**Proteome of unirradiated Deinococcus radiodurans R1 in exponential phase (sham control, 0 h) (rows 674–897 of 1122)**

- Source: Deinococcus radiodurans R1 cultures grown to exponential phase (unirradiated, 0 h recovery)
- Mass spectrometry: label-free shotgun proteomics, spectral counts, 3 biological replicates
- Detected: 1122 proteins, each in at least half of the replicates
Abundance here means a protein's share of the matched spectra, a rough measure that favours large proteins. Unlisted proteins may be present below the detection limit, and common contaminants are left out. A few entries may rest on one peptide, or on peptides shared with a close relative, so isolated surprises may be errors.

Xanthine/uracil permease family protein (DR_A0183) [Q9RYX1]: 0.034%; Argininosuccinate synthase (argG) [Q9RWJ4]: 0.033%; Ribosome maturation factor RimP (rimP) [Q9RTG8]: 0.033%; Extracellular solute-binding protein, family 5 (DR_1712) [Q9RTP5]: 0.033%; Uncharacterized protein (DR_1714) [Q9RTP3]: 0.033%; Calcineurin-like phosphoesterase domain-containing protein (DR_A0124) [Q9RZ29]: 0.033%; Metallo-beta-lactamase domain-containing protein (DR_2076) [Q9RSP8]: 0.033%; Daunorubicin C-13 ketoreductase (DR_1700) [Q9RTQ6]: 0.033%; Large ribosomal subunit protein uL22 (rplV) [Q9RXJ7]: 0.033%; Phosphoenolpyruvate synthase-related protein (DR_C0002) [Q9RZI1]: 0.033%; 1-deoxy-D-xylulose 5-phosphate reductoisomerase (dxr) [Q9RU84]: 0.033%; Polymerase/histidinol phosphatase N-terminal domain-containing protein (DR_2235) [Q9RS92]: 0.033%; Large ribosomal subunit protein uL14 (rplN) [Q9RXJ2]: 0.033%; Ferrous iron transport protein B (DR_1219) [Q9RV11]: 0.033%; Histidinol-phosphate aminotransferase (hisC) [Q9RRM7]: 0.033%; ABC transporter, ATP-binding protein (DR_2316) [Q9RS11]: 0.033%; Isocitrate lyase (DR_0828) [Q9RW41]: 0.033%; Ornithine carbamoyltransferase (argF) [Q9RY70]: 0.033%; C-type cytochrome, putative (DR_2095) [Q9RSM9]: 0.033%; Hydrolase, CbbY/CbbZ/GpH/YieH family (DR_0827) [Q9RW42]: 0.033%; Glycosyltransferase (DR_A0037) [Q9RZB7]: 0.033%; Acetyl-CoA carboxylase, bitoin carboxyl carrier protein (DR_0118) [Q9RY33]: 0.032%.
Large ribosomal subunit protein bL21 (rplU) [Q9RY64]: 0.031%; Uncharacterized protein DR_0888 (DR_0888) [Q9RVY3]: 0.031%; Putative phosphoenolpyruvate synthase regulatory protein (DR_1728) [Q9RTN2]: 0.031%; Peptide ABC transporter, permease protein (DR_1569) [Q9RU26]: 0.031%; KAP NTPase domain-containing protein (DR_C0009) [Q9RZH5]: 0.031%; Glyoxalase-like domain-containing protein (DR_2014) [Q9RSV8]: 0.031%; NADPH quinone oxidoreductase, putative (DR_1061) [Q9RVG8]: 0.031%; PsbP C-terminal domain-containing protein (DR_1242) [Q9RUY8]: 0.031%; Endonuclease III (DR_2438) [Q9RRQ0]: 0.031%; CHAD domain-containing protein (DR_2614) [Q9RR82]: 0.031%; Mrr restriction system protein (DR_0508) [Q9RX07]: 0.031%; Peptide chain release factor 1 (prfA) [P56905]: 0.031%; Organic hydroperoxide resistance protein (DR_1857) [Q9RTA8]: 0.031%; DUF72 domain-containing protein (DR_0758) [Q9RWB1]: 0.031%; Branched-chain amino acid ABC transporter, ATP-binding protein (DR_1035) [Q9RVJ3]: 0.031%; Uncharacterized WD repeat-containing protein DR_2484 (DR_2484) [Q9RRK5]: 0.031%; Penicillin-binding protein 1 (DR_0479) [Q9RX36]: 0.031%; Acetyltransferase, putative (DR_1978) [Q9RSZ1]: 0.029%; Oxidoreductase, short-chain dehydrogenase/reductase family (DR_0411) [Q9RXA4]: 0.029%; Rhodanese domain-containing protein (DR_A0304) [Q9RYK8]: 0.029%; Single-stranded DNA-binding protein (DR_0041) [Q9RYA9]: 0.029%; Nicotinate phosphoribosyltransferase (EC 6.3.4.21) (DR_A0272) [Q9RYN8]: 0.029%.
Haem-binding domain-containing protein (DR_1439) [Q9RUE7]: 0.029%; DUF4403 family protein (DR_2599) [Q9RR95]: 0.029%; DUF11 domain-containing protein (DR_1708) [Q9RTP9]: 0.029%; Methylenetetrahydrofolate--tRNA-(uracil-5-)-methyltransferase TrmFO (trmFO) [Q9RXU7]: 0.029%; N-acetyltransferase domain-containing protein (DR_0653) [Q9RWL3]: 0.029%; Protein DR_1172 (DR_1172) [Q9RV58]: 0.029%; Uncharacterized protein (DR_1603) [Q9RTZ4]: 0.029%; Phosphate-specific transport system accessory protein PhoU homolog (phoU) [Q9RS84]: 0.029%; DUF306 domain-containing protein (DR_1940) [Q9RT29]: 0.029%; Ribosomal RNA small subunit methyltransferase A (rsmA) [Q9RU68]: 0.029%; Gliding motility protein (DR_0853) [Q9RW16]: 0.029%; VUT family protein (DR_0380) [Q9RXD4]: 0.029%; Mannose-1-phosphate guanyltransferase, putative (DR_0710) [Q9RWF8]: 0.029%; L-lactate dehydrogenase (ldh) [P50933]: 0.029%; Gamma-glutamyl phosphate reductase (proA) [Q9RTD9]: 0.029%; Fumarate reductase-related protein (DR_1907) [Q9RT58]: 0.029%; L-threonine dehydratase (EC 4.3.1.19) (Threonine deaminase) (DR_0567) [Q9RWU8]: 0.029%; Corrinoid adenosyltransferase (DR_1638) [Q9RTW5]: 0.029%; tRNA (guanosine(18)-2'-O)-methyltransferase (EC 2.1.1.34) (tRNA (DR_2211) [Q9RSB4]: 0.029%; DUF4142 domain-containing protein (DR_1385) [Q9RUK1]: 0.029%; GTP cyclohydrolase 1 (folE) [Q9RYB4]: 0.029%; Glutamyl-tRNA reductase (hemA) [Q9RRE5]: 0.029%.
O-acetylhomoserine (Thiol)-lyase/O-acetylserine (Thiol)-lyase (DR_2186) [Q9RSD8]: 0.029%; MutT/nudix family protein (DR_0550) [Q9RWW5]: 0.029%; Nitroreductase (DR_1968) [Q9RT01]: 0.029%; Ribulose-phosphate 3-epimerase (DR_1401) [Q9RUI5]: 0.029%; DUF403 domain-containing protein (DR_2041) [Q9RST2]: 0.029%; ABC transporter, ATP-binding protein, EF-3 family (DR_1635) [Q9RTW7]: 0.028%; Uncharacterized protein (DR_A0369) [Q9RYE9]: 0.028%; 3-hydroxyacyl-[acyl-carrier-protein] dehydratase FabZ (fabZ) [Q9RVF5]: 0.028%; Lipoprotein (DR_0691) [Q9RWH7]: 0.028%; Prephenate dehydrogenase (DR_1122) [Q9RVA7]: 0.028%; ABC transporter, ATP-binding protein (DR_2198) [Q9RSC7]: 0.028%; 1,4-dihydroxy-6-naphtoate synthase (EC 4.1.-.-) (Menaquinone biosynthetic enzyme MqnD) (DR_1011) [Q9RVL6]: 0.028%; ATP phosphoribosyltransferase regulatory subunit (hisZ) [Q9RUE3]: 0.028%; Branched-chain amino acid ABC transporter, periplasmic amino acid-binding protein (DR_A0263) [Q9RYP6]: 0.028%; Protein translocase subunit SecY (DR_2116) [Q9RSK8]: 0.028%; PPM-type phosphatase domain-containing protein (DR_A0334) [Q9RYH8]: 0.028%; Phosphoglycerate mutase, putative (DR_1393) [Q9RUJ3]: 0.028%; Acetoacetate decarboxylase (DR_0152) [Q9RY02]: 0.028%; DUF1517 domain-containing protein (DR_1616) [Q9RTY3]: 0.028%; DinB-like domain-containing protein (DR_2302) [Q9RS25]: 0.028%; Transcriptional regulator, TetR family (DR_1384) [Q9RUK2]: 0.028%; Imidazolonepropionase (hutI) [Q9RZ05]: 0.028%.
Probable lipid II flippase MurJ (DR_0498) [Q9RX17]: 0.028%; Phosphotriesterase, putative (DR_0930) [Q9RVU2]: 0.028%; NAD(P)-binding domain-containing protein (DR_0832) [Q9RW37]: 0.028%; Peptidyl-prolyl cis-trans isomerase (EC 5.2.1.8) (DR_2464) [Q9RRM4]: 0.026%; Phosphoribosylaminoimidazole-succinocarboxamide synthase (purC) [Q9RXT0]: 0.026%; BirA bifunctional protein (DR_2341) [Q9RRZ1]: 0.026%; Molybdopterin biosynthesis MoeA (DR_0076) [Q9RY74]: 0.026%; 3-octaprenyl-4-hydroxybenzoate carboxy-lyase (DR_0332) [Q9RXI1]: 0.026%; ABC transporter, ATP-binding protein (DR_2134) [Q9RSJ0]: 0.026%; Phosphate acetyltransferase (pta) [Q9RY77]: 0.026%; 4-hydroxyphenylacetate-3-hydroxylase (DR_A0223) [Q9RYT5]: 0.026%; Cytochrome c biogenesis protein, thiol:disulfide interchange protein (DR_0345) [Q9RXG8]: 0.026%; 6,7-dimethyl-8-ribityllumazine synthase (ribH) [Q9RXZ8]: 0.026%; Phosphate-binding protein (DR_A0157) [Q9RYZ6]: 0.026%; rRNA methylase (DR_1017) [Q9RVL0]: 0.026%; UvrABC system protein C (uvrC) [Q9RUN0]: 0.026%; Uncharacterized protein (DR_0355) [Q9RXF8]: 0.026%; Aminoglycoside 3`-phosphotransferase (DR_0066) [Q9RY84]: 0.026%; ATP-grasp domain-containing protein (DR_2213) [Q9RSB2]: 0.026%; SsuA/THI5-like domain-containing protein (DR_0268) [Q9RXP2]: 0.026%; Phosphohydrolase (DR_1443) [Q9RUE4]: 0.026%; Chloride peroxidase, putative (DR_0791) [Q9RW78]: 0.026%.
Indole-3-glycerol phosphate synthase (trpC) [Q9RUG0]: 0.026%; Hydrolase family protein (DR_1705) [Q9RTQ1]: 0.026%; ABM domain-containing protein (DR_0446) [Q9RX69]: 0.026%; Peptide methionine sulfoxide reductase MsrA (msrA) [Q9RTB6]: 0.026%; 1-(5-phosphoribosyl)-5-[(5-phosphoribosylamino)methylideneamino] imidazole-4-carboxamide isomerase (hisA) [Q9RRJ5]: 0.026%; Phospholipid/glycerol acyltransferase domain-containing protein (DR_2587) [Q9RRA7]: 0.026%; Aminodeoxyfutalosine synthase (AFL synthase) (Aminofutalosine synthase) (EC 2.5.1.120) (Menaquinone biosynthetic enzyme MqnE) (DR_0366) [Q9RXE7]: 0.025%; Ribosomal RNA small subunit methyltransferase H (rsmH) [Q9RT99]: 0.025%; Electron transfer flavoprotein, alpha subunit (DR_0970) [Q9RVQ2]: 0.025%; Lipoprotein (DR_1490) [Q9RUA2]: 0.025%; Phosphoribosylformylglycinamidine synthase subunit PurQ (purQ) [Q9RXT3]: 0.025%; UDP-galactopyranose mutase (DR_A0367) [Q9RYF1]: 0.025%; 5-hydroxyisourate hydrolase (DR_1161) [Q9RV69]: 0.025%; Coenzyme Q-binding protein COQ10 START domain-containing protein (DR_1590) [Q9RU06]: 0.025%; Large ribosomal subunit protein uL16 (rplP) [Q9RXJ5]: 0.025%; Response regulator (DR_1418) [Q9RUG8]: 0.025%; Lipopolysaccharide biosynthesis protein, putative (DR_0444) [Q9RX71]: 0.025%; DUF4139 domain-containing protein (DR_1923) [Q9RT43]: 0.025%; NAD-dependent epimerase/dehydratase domain-containing protein (DR_1980) [Q9RSY9]: 0.025%; Transcriptional regulator (DR_1935) [Q9RT33]: 0.025%; Glycosyl hydrolase, family 13 (DR_0723) [Q9RWE6]: 0.024%; Molybdopterin oxidoreductase (DR_0397) [Q9RXB8]: 0.024%.
Acetylglutamate kinase (argB) [Q9RRP6]: 0.024%; Uncharacterized protein (DR_0903) [Q9RVW8]: 0.024%; Acetyltransferase, putative (DR_0580) [Q9RWT5]: 0.024%; Large ribosomal subunit protein uL6 (rplF) [Q9RSL3]: 0.024%; Helicase HerA central domain-containing protein (DR_0837) [Q9RW32]: 0.024%; AB hydrolase-1 domain-containing protein (DR_2478) [Q9RRL1]: 0.024%; Amino acid transporter (DR_2265) [Q9RS62]: 0.024%; Methyl-accepting transducer domain-containing protein (DR_0075) [Q9RY75]: 0.024%; Protein GrpE (grpE) [Q9RY24]: 0.024%; histidine kinase (DR_1829) [Q9RTD6]: 0.024%; YCII-related domain-containing protein (DR_1071) [Q9RVF8]: 0.024%; Serine protease, subtilase family (DR_1536) [Q9RU58]: 0.024%; Organic solvent tolerance-like N-terminal domain-containing protein (DR_2320) [Q9RS07]: 0.024%; Aminotransferase, class V (DR_0991) [Q9RVN6]: 0.023%; Ribosomal RNA large subunit methyltransferase DR_0049 (DR_0049) [Q9RYA1]: 0.023%; Guanyl-specific ribonuclease SA (DR_0453) [Q9RX62]: 0.023%; Thioredoxin-like fold domain-containing protein (DR_2019) [Q9RSV3]: 0.023%; N-formylglutamate amidohydrolase (DR_1397) [Q9RUI9]: 0.023%; UvrABC system protein A (DR_A0188) [Q9RYW8]: 0.023%; 1-deoxy-D-xylulose-5-phosphate synthase (dxs) [Q9RUB5]: 0.023%; Uncharacterized protein (DR_1755) [Q9RTK5]: 0.023%; Succinate-semialdehyde dehydrogenase (DR_A0003) [Q9RZE6]: 0.023%.
EF-hand domain-containing protein (DR_2551) [Q9RRE1]: 0.023%; Agmatinase, putative (DR_A0149) [Q9RZ04]: 0.023%; Roadblock/LAMTOR2 domain-containing protein (DR_0995) [Q9RVN2]: 0.023%; Ribosomal protein S2-related protein (DR_2241) [Q9RS86]: 0.023%; Carboxyl-terminal protease, putative (DR_1491) [Q9RUA1]: 0.023%; Cell division protein ZapE (DR_0759) [Q9RWB0]: 0.023%; Peptidase C39-like domain-containing protein (DR_2505) [Q9RRI5]: 0.023%; (S)-2-hydroxy-acid oxidase (DR_1031) [Q9RVJ7]: 0.023%; RNA polymerase sigma-70 region 4 domain-containing protein (DR_2482) [Q9RRK7]: 0.023%; ADP-ribosylglycohydrolase, putative (DR_1958) [Q9RT11]: 0.023%; Uncharacterized protein (DR_0762) [Q9RWA7]: 0.023%; Acylphosphatase (acyP) [Q9RVU3]: 0.023%; Inositol monophosphatase family protein (DR_1703) [Q9RTQ3]: 0.023%; Nitrilase-related protein (DR_2433) [Q9RRQ5]: 0.023%; Phosphatidate phosphatase APP1 catalytic domain-containing protein (DR_1192) [Q9RV38]: 0.023%; N-acetylglucosamine-6-phosphate deacetylase (EC 3.5.1.25) (DR_A0066) [Q9RZ88]: 0.023%; Protein translation inhibitor, putative (DR_2512) [Q9RRH9]: 0.023%; Oxidoreductase (DR_A0236) [Q9RYS2]: 0.021%; Phosphopantetheine adenylyltransferase (coaD) [Q9RWM4]: 0.021%; Oxidoreductase, short-chain dehydrogenase/reductase family (DR_A0195) [Q9RYW1]: 0.021%; Uncharacterized protein (DR_1780) [Q9RTI4]: 0.021%; Protease, putative (DR_1308) [Q9RUS4]: 0.021%.
NifS-related protein (DR_0151) [Q9RY03]: 0.021%; Alpha-amlyase (DR_0933) [Q9RVT9]: 0.021%; Chitooligosaccharide deacetylase (DR_1077) [Q9RVF2]: 0.021%; Glycosyl hydrolase, family 13 (DR_1141) [Q9RV88]: 0.021%; Lipoyl synthase (lipA) [Q9RWA4]: 0.021%; Phenylacetic acid degradation protein PaaA (DR_2386) [Q9RRU9]: 0.021%; Phytoene dehydrogenase, putative (DR_0093) [Q9RY57]: 0.021%; MutT/nudix family protein (DR_2204) [Q9RSC1]: 0.021%; Type III pantothenate kinase (coaX) [Q9RX54]: 0.021%; Uncharacterized protein (DR_1212) [Q9RV18]: 0.021%; Alpha-amylase (EC 3.2.1.1) (DR_1472) [Q9RUB8]: 0.021%; Chorismate dehydratase (EC 4.2.1.151) (Menaquinone biosynthetic enzyme MqnA) (DR_0370) [Q9RXE3]: 0.021%; DinB-like domain-containing protein (DR_1608) [Q9RTZ0]: 0.021%; Alkyl hydroperoxide reductase AhpD (EC 1.11.1.15) (DR_1765) [Q9RTJ7]: 0.021%; Phosphoglucosamine mutase (glmM) [Q9RSQ3]: 0.021%; Dynamin N-terminal domain-containing protein (DR_1235) [Q9RUZ5]: 0.021%; Uncharacterized protein (DR_C0041) [Q9RZE9]: 0.021%; Acetyl-coenzyme A carboxylase carboxyl transferase subunit beta (ACCase subunit beta) (Acetyl-CoA carboxylase carboxyltransferase subunit beta) (EC 6.4.1.2) (DR_1215) [Q9RV15]: 0.021%; ABC transporter, ATP-binding protein (DR_1012) [Q9RVL5]: 0.021%; Copper amine oxidase-like N-terminal domain-containing protein (DR_2489) [Q9RRK0]: 0.021%; UPF0192 protein DR_A0293 (DR_A0293) [Y2993_DEIRA]: 0.021%; Peptide methionine sulfoxide reductase MsrB (msrB) [Q9RUK6]: 0.021%.
Gluconolactonase, putative (DR_0277) [Q9RXN3]: 0.021%; Transcription elongation factor (DR_1970) [Q9RSZ9]: 0.02%; FlgD Ig-like domain-containing protein (DR_A0190) [Q9RYW6]: 0.02%; L-serine dehydratase, alpha subunit (DR_0377) [Q9RXD7]: 0.02%; Cobinamide kinase/cobinamide phosphate guanylyltransferase (DR_A0020) [Q9RZD3]: 0.02%; Glucose 6-phosphate dehydrogenase assembly protein OpcA, putative (DR_1597) [Q9RU00]: 0.02%; Glutamate racemase (murI) [Q9RU10]: 0.02%; SWIM-type domain-containing protein (DR_A0125) [Q9RZ28]: 0.02%; Octanoyltransferase (lipB) [Q9RWA5]: 0.02%; Probable type IV piliation system protein DR_0774 (DR_0774) [Q9RW95]: 0.02%; Carbohydrate kinase, putative (DR_2553) [Q9RRD9]: 0.02%; Molybdenum cofactor biosynthesis protein B (DR_1292) [Q9RUT9]: 0.02%; Translation initiation factor IF-3 (infC) [Q9RSN7]: 0.02%; Deoxyguanosinetriphosphate triphosphohydrolase-like protein 2 (DR_1808) [Q9RTF6]: 0.02%; NADPH quinone oxidoreductase, putative (DR_A0251) [Q9RYQ7]: 0.02%; Lipase, putative (DR_1485) [Q9RUA6]: 0.02%; Sensor histidine kinase (DR_0744) [Q9RWC5]: 0.02%; Hemolysin, putative (DR_B0129) [Q9RZJ8]: 0.02%; Tryptophan synthase beta chain (trpB) [Q9RVT1]: 0.02%; Glutamine cyclotransferase (DR_0112) [Q9RY39]: 0.02%; VWFA domain-containing protein (DR_2391) [Q9RRU4]: 0.02%; Chromosome partitioning ATPase, putative, ParA family (DR_B0031) [Q9RZT2]: 0.019%.
Phosphoglycerate mutase (DR_2564) [Q9RRC8]: 0.019%; Arsenate reductase (DR_A0123) [Q9RZ30]: 0.019%; DUF2171 domain-containing protein (DR_1261) [Q9RUW9]: 0.019%; Threonine synthase (DR_A0360) [Q9RYF8]: 0.019%.